His-Val-Asp-Asp

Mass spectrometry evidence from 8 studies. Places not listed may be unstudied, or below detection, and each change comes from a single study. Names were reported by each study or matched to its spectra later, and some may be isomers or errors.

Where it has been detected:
  infected red blood cells (Plasmodium falciparum with Homo sapiens): 7 studies
  infected red blood cells (Plasmodium falciparum): 1 study

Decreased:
  P. falciparum 3D7-infected human erythrocyte cultures; indolmycin vs untreated, 68 h after drug administration (second cycle, 24 hpi): 2x (n=3)
  P. falciparum 3D7-infected human erythrocyte cultures; indolmycin vs untreated, 78 h after drug administration (second cycle, 34 hpi): 3.9x (n=3)
  P. falciparum 3D7-infected human erythrocyte cultures; indolmycin vs untreated, 88 h after drug administration (second cycle, 44 hpi): 5.5x (n=3)
  MACS-purified trophozoite-stage Plasmodium falciparum 3D7-infected human red blood cells; MLN0128 (10x IC50, 2.5 h) vs untreated: 11x (n=3)
  MACS-purified trophozoite-stage Plasmodium falciparum 3D7-infected human red blood cells; MMV652103 (10x IC50, 2.5 h) vs untreated: 7x (n=3)
  purified 3D7 Plasmodium falciparum-infected human red blood cells; halofuginone (10x IC50, 2.5 h) vs no drug: 2.5x (n=3)
  purified 3D7 Plasmodium falciparum-infected human red blood cells; MMV1081413 (10x IC50, 2.5 h) vs no drug: 1.8x (n=3)
  purified 3D7 Plasmodium falciparum-infected human red blood cells; MMV1578884 (10x IC50, 2.5 h) vs no drug: 2.7x (n=3)
  magnetically purified Plasmodium falciparum 3D7-infected red blood cells; AZD0156 (10x IC50, 2.5 h) vs no drug: 3.4x (n=3)
  MACS-purified trophozoite-stage Plasmodium falciparum 3D7 infected red blood cells; ZY19489 (10x IC50, 2.5 h) vs no drug: 4.9x (n=3)
  MACS-purified trophozoite-stage Plasmodium falciparum Dd2 infected red blood cells; ZY19489 (10x IC50, 2.5 h) vs no drug: 6.7x (n=3)